Arabidopsis thaliana At2g33845 Expressed protein

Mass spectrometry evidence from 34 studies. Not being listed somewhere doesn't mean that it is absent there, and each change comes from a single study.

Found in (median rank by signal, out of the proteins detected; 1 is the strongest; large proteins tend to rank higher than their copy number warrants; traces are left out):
embryo | #320 of 1900 (1 study)
mature pollen | #570 of 3700 (1 study)
cell suspension culture | #1400 of 4800 (1 study)
seed | #1800 of 4600 (2 studies, 790 to 2800)
cultured cells | #1800 of 4700 (2 studies, 980 to 2700)
leaf epidermis | #1800 of 3700 (1 study)
seedling | #2200 of 5400 (7 studies, 1300 to 3100)
leaf | #1900 of 3600 (2 studies, 1700 to 2100)
whole plant | #2200 of 4600 (5 studies, 1600 to 3000)
rosette | #2100 of 4000 (2 studies, 1100 to 3100)
shoot | #2600 of 6000 (3 studies, 1900 to 3900)
leaf epidermis (Arabidopsis thaliana with Fusarium graminearum) | #2200 of 3600 (1 study)
root | #3100 of 7100 (4 studies, 1600 to 4800)

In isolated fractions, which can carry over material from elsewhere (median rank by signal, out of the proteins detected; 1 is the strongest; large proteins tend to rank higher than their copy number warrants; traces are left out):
seed, monosomes | #1800 of 6300 (1 study)

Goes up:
pNHP1 line vs wild type [leaves of 28-day-old Arabidopsis thaliana plants]: 1.6-fold (n=3)
pNHP2 line vs wild type [leaves of 28-day-old Arabidopsis thaliana plants]: 2-fold (n=3)
gnat7 knockout vs wild type [rosette leaves of 7-week-old Arabidopsis thaliana Col-0 plants grown in short days]: 1.8-fold (n=4)
var1-1 mutant vs wild type, under cold stress at 12 °C [whole Arabidopsis thaliana plants]: 1.8-fold (n=3)

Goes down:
imbibed (48 h) vs freshly harvested seeds, polysomal fraction [seeds of Arabidopsis thaliana accession Col-0]: 3.4-fold (n=3)
150 mM NaCl for 2 days vs untreated, in Col-0 [seedlings of Arabidopsis thaliana Col-0]: 2.4-fold (n=3)
carbon starvation vs control with carbon [Arabidopsis thaliana Col-0 plants]: 3.6-fold (n=4)
carbon starvation vs control with carbon, in atg5 knockout [Arabidopsis thaliana plants]: 1.6-fold (n=4)
carbon starvation vs control with carbon, in atg8 nine-gene mutant [Arabidopsis thaliana plants]: 2-fold (n=4)

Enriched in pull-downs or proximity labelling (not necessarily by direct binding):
AtGRP7 RNA-bait pull-down vs empty beads [pull-downs with beads from nucleoplasmic protein extract of Arabidopsis thaliana]: 4.1-fold (n=4)
AtGRP7 RNA bait pull-down vs empty beads [AtGRP7 RNA-bait pull-downs from nuclear protein extract of Arabidopsis thaliana seedlings vs empty-bead pull-downs from nuclear protein extract of Arabidopsis thaliana seedlings]: quantified only in AtGRP7 RNA bait (n=4)